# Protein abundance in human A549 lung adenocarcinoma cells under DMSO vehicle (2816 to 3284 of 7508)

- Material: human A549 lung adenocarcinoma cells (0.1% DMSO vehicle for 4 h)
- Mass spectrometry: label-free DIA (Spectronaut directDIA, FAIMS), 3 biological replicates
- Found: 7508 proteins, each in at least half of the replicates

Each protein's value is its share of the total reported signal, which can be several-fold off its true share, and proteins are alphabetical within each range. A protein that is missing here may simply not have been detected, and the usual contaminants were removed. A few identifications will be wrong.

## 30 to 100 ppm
- AAR2
- ACYP1
- ADAM9
- ADD3
- ADNP
- ADO
- ADRM1
- AFAP1L2
- AFG2B
- AGPAT2
- AGTRAP
- AKAP1
- AKAP12
- AKAP13
- AKT1S1
- ALDH4A1
- ALDH5A1
- ANKMY2
- ANO10
- AP1G2
- AP5Z1
- ARFGEF2
- ARGLU1
- ARHGAP18
- ASB9
- ATAD1
- ATE1
- ATG16L1
- ATP6V0A1
- BAD
- BLMH
- BNIP1
- BRCC3
- BTAF1
- C19orf53
- C2CD5
- CACNA2D1
- CC2D1B
- CCDC137
- CCDC22
- CCDC9
- CD58
- CDCP1
- CDK8
- CEP250
- CGAS
- CHCHD1
- CHD6
- CHD8
- CHMP2B
- CHMP4A
- CKB
- CLMN
- COA7
- COMMD9
- COPS7A
- CRELD2
- CTPS2
- CUSTOS
- DBR1
- DDX20
- DDX24
- DDX31
- DIAPH2
- DIS3L2
- DNAAF10
- DNAJB6
- DNAJC8
- DOCK10
- DOCK7
- DPM3
- ECD
- ECE1
- EGLN1
- EHBP1
- EIF1AD
- ELMO1
- ENY2
- ERAL1
- EXOC1
- EXOC3
- EXOC6B
- EXOSC5
- FAM98B
- FBLIM1
- FECH
- FERMT2
- FOCAD
- FTL
- FTO
- FUT11
- GAK
- GDA
- GIPC1
- GNA11
- GNB1L
- GNL2
- GNL3L
- GOLGA3
- GPCPD1
- GPN1
- GPRC5A
- GTF3C2
- HABP4
- HAX1
- HBS1L
- HINT2
- HIP1
- HLA-A
- HMBS
- IDH3G
- IFIT1
- IMP4
- INPPL1
- INSR
- INTS6
- IRF2BP1
- ISCU
- ISOC1
- ITGB5
- KDM3B
- KIDINS220
- KIF21A
- KPNA3
- LAMTOR3
- LARP7
- LPCAT4
- LRRC8D
- LRWD1
- LUZP1
- MAD2L1
- MAP2K4
- MGAT1
- MGAT2
- MLH1
- MMTAG2
- MPI
- MRI1
- MRM3
- MRPL23
- MRPL28
- MRPL40
- MRPS10
- MRPS18B
- MRPS30
- MT-ND1
- MX1
- MYADM
- MYO5C
- NAA30
- NADSYN1
- NAPG
- NAXE
- NBAS
- NCDN
- NCOR2
- NDUFB6
- NDUFB8
- NEK7
- NFKB1
- NME3
- NME4
- NOL10
- NOSIP
- NPM3
- NUCKS1
- OCRL
- OSBPL10
- PALM2AKAP2
- PARD3
- PARD6B
- PCID2
- PCYT1A
- PDP1
- PFKFB2
- PHF6
- PHIP
- PLAUR
- PLGRKT
- PML
- POLE3
- POLR1B
- POLR1D
- PPIAL4C
- PPIG
- PPIP5K2
- PPP1CC
- PPP1R13L
- PPP2R5E
- PPP4C
- PPP6R3
- PRORP
- PRRC2B
- PSME3IP1
- PWP2
- QRICH1
- RAB23
- RAB3GAP1
- RAD21
- RAF1
- RAMAC
- RBCK1
- RBM24
- RBM42
- RCOR1
- RDH10
- REEP4
- RFT1
- RIDA
- RPF1
- RPP38
- RPRD1B
- RPUSD2
- RRP8
- RSL24D1
- S100A16
- S100P
- SAMHD1
- SAP18
- SDCBP
- SEC62
- SEMA4B
- SERPINE1
- SH2D4A
- SH3GLB1
- SLC44A1
- SLC7A11
- SMARCD2
- SMG1
- SMN1
- SNRPGP15/SNRPG
- SNX17
- SORBS3
- SPAG7
- SRA1
- SRPRA
- STRA6
- STX12
- STX8
- TBC1D5
- TBC1D9B
- TDRD7
- TESC
- TEX264
- TFB1M
- THOC7
- THYN1
- TIA1
- TMED2
- TMEM256
- TMEM30A
- TMEM70
- TOM1
- TOR1B
- TRAPPC10
- TRIM26
- TRIM4
- TRRAP
- TSPAN15
- TXN2
- UBE2R2
- UBE3A
- UBFD1
- UBL4A
- UBL5
- UCHL3
- UCK1
- UHRF1
- UNG
- VAV2
- VPS16
- VPS36
- VPS53
- WDR48
- YIF1B
- YIPF4
- YIPF6
- ZMYND8
- ZNF622
- ZNF638

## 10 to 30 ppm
- ABHD11
- ACAD11
- AHCTF1
- AKAP10
- ALAD
- AP3M2
- ARMC1
- ARMT1
- ARRB1
- ARRB2
- ASCC2
- B3GAT3
- BCAR3
- BICD2
- BOD1
- BRAT1
- BUD23
- C8orf82
- CALCOCO2
- CCDC86
- CCDC93
- CDK2
- CDK5
- CHUK
- CIT
- CKS1B
- CNOT10
- COIL
- COMTD1
- CPSF1
- CPSF2
- CRYZL1
- CUL5
- DCAF7
- DCAF8
- DDX51
- DESI1
- DHODH
- DIABLO
- DLGAP5
- DPF2
- DUSP3
- EED
- EHBP1L1
- ELP2
- EMG1
- EXOC2
- FAM98C
- FCHO2
- FLAD1
- FOXK2
- FUNDC2
- GALNT1
- GAN
- GCC1
- GCDH
- GINS4
- GIT2
- GLB1
- GLTP
- GMFG
- GPX1
- GRIPAP1
- HDGFL2
- HECTD3
- HELLS
- HGH1
- HOOK3
- IGFBP4
- IKBKG
- ILVBL
- INTS5
- INTS9
- IQSEC2
- IRF2BPL
- KDM2A
- KIF23
- LCLAT1
- LDAH
- LIMA1
- LRPAP1
- LRSAM1
- LSM2
- LYSMD2
- MAK16
- MAP2K3
- MEPCE
- MRPL1
- MRPL42
- MRPL48
- MRPL57
- MRPS25
- MSRB2
- MTX2
- MVD
- NDC1
- NDRG1
- NDUFAF4
- NFKBIB
- NMRAL1
- NOL9
- NUP35
- OPTN
- OSGEP
- PBRM1
- PCNP
- PDE4D
- PDZD8
- PEX5
- PIGS
- PIK3AP1
- PIK3C2A
- PITHD1
- PLCB3
- PLCD3
- PNKP
- POLD3
- POLR2C
- PPHLN1
- PPM1A
- PPWD1
- PRKAB1
- PRNP
- PRPS2
- RALA
- RANBP3
- RBM22
- RBPMS
- RFC1
- RIOX1
- RIPK1
- RMDN1
- RPS6KB1
- SAP30BP
- SCAMP1
- SF3A2
- SHCBP1
- SLC16A1
- SLC2A3/SLC2A14
- SLC38A1
- SLC4A7
- SMAD4
- SNRNP27
- SNX15
- SNX9
- SPART
- SPATA20
- SRGAP2
- STRN4
- TANC2
- TAOK1
- TAX1BP1
- TBCC
- TCAF1
- TELO2
- TFCP2
- TGFB1
- TMED8
- TMEM168
- TMTC3
- TOR4A
- TRAPPC4
- TRIM41
- TRIP6
- TRUB1
- TSG101
- TSR3
- TTC27
- TTC9C
- TXLNG
- UACA
- UBAC2
- UBE3C
- UBR5
- UFM1
- UHRF2
- UNC119B
- VCPIP1
- VKORC1L1
- VRK1
- WDFY1
- WDR26
- WDR55
- XIAP
- XPC
- YTHDC2
- ZFYVE16
- ZNF787
- ZZEF1